SMI1/KNR4 family protein (PA2503), Pseudomonas aeruginosa

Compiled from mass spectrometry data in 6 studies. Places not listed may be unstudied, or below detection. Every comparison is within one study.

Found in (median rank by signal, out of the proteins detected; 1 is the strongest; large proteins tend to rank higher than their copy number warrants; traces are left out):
cultured cells — rank 2000 of 3800 (5 studies, 1800 to 2800)
cultured cells (Pseudomonas aeruginosa with Pseudomonas phage phiKZ) — rank 2200 of 3300 (1 study)

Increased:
oxaborole-resistant mutant 11 vs wild type — Pseudomonas aeruginosa cultured in LB medium to early stationary phase — 2-fold (n=4)